# Globin d1 (Hbq1b) in Mus musculus [Q3U0A6]

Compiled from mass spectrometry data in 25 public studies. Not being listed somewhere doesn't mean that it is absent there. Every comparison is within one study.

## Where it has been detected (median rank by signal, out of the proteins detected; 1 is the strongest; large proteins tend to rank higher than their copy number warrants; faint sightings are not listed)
somites — rank 1700 of 7500 (1 study)
reticulocytes — rank 1100 of 2000 (1 study)
gonadal white adipocytes — rank 2300 of 7600 (1 study)
anterior presomitic mesoderm — rank 2500 of 7500 (1 study)
kidney (Mus musculus with Mouse kidney parvovirus) — rank 1400 of 2100 (1 study)
bone marrow — rank 2700 of 7600 (2 studies, 1900 to 3500)
spleen — rank 2800 of 7900 (4 studies, 2100 to 5300)
femur — rank 2600 of 6200 (1 study)
lung — rank 2900 of 7000 (5 studies, 420 to 4200)
pelvis — rank 3000 of 6100 (1 study)
heart — rank 2700 of 4600 (3 studies, 2600 to 2900)
aorta — rank 2900 of 4800 (1 study)
forearm bone — rank 3400 of 6400 (1 study)
left ventricle — rank 3000 of 4800 (1 study)
right atrium — rank 3200 of 5500 (1 study)
left atrium — rank 3500 of 5500 (1 study)
preosteoclasts — rank 3600 of 5600 (1 study)
brain — rank 4300 of 7500 (2 studies, 3000 to 5600)
gonadal adipose tissue — rank 4300 of 6400 (1 study)

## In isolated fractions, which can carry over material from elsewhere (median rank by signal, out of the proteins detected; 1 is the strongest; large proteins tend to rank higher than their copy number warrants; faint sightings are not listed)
lung, nuclear extract — rank 1900 of 7400 (1 study)

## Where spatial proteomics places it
mitochondrion — liver

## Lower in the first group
12 days after Trypanosoma brucei brucei infection vs before infection, in control Black mice — blood plasma of C57BL/6 (Black) mice — 3.4× (n=3)
12 days after Trypanosoma brucei brucei infection vs before infection, in haptoglobin-knockout mice — blood plasma of haptoglobin-knockout mice — 2.3× (n=3)
hepatocyte Tsc1 knockout vs wild type — livers of adult female mice after 24 h fasting — 1.5× (n=4)
hepatocyte Tsc1 knockout with RagA GTP vs wild type — livers of adult female mice after 24 h fasting — 2× (n=4)

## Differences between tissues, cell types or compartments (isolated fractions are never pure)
kidney vs liver, ZT4 — Mus musculus nuclear extract — 1.8× higher (n=3)